Title: LOC100279513, Transket_pyr domain-containing protein, Zea mays

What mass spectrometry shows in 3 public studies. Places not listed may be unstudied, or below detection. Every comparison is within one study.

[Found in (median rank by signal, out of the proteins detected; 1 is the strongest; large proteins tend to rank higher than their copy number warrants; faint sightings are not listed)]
leaf — rank 61 of 1200 (1 study)
callus — rank 460 of 1400 (1 study)
embryo — rank 520 of 1700 (1 study)

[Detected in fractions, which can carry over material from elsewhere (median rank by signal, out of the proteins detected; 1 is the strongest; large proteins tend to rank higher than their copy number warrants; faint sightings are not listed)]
root apoplast, apoplastic fluid — rank 76 of 1200 (1 study)

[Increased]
callus induced in culture from mature zygotic embryos of maize Tuxpeño VS-535 vs mature zygotic embryos of maize Tuxpeño VS-535 | callus induced from mature embryo (one month) vs mature embryo | 2.8× (n=3)
leaves of popcorn inbred line L80 (low nitrogen use efficiency) at V6 stage | low nitrogen (10% N) vs high nitrogen (100% N) | 2.2× (n=3)

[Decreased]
mature zygotic embryos of maize Tuxpeño VS-535 vs immature zygotic embryos of maize Tuxpeño VS-535 | mature embryo vs immature embryo | 2.1× (n=3)